## Adss – Adenylosuccinate synthetase, Plasmodium falciparum [Q8IDF6]

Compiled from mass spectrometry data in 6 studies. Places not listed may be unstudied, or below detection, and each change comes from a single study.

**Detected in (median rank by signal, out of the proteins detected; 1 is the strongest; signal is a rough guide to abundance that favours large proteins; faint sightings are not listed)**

• stage V gametocytes: #370 of 2300 (1 study)
• ookinetes: #300 of 1400 (1 study)
• asexual blood stage (Plasmodium falciparum with Homo sapiens): #620 of 5900 (1 study)
• cultured cells: #630 of 3800 (2 studies, 590 to 660)
• gametocytes: #1100 of 3300 (2 studies, 390 to 1800)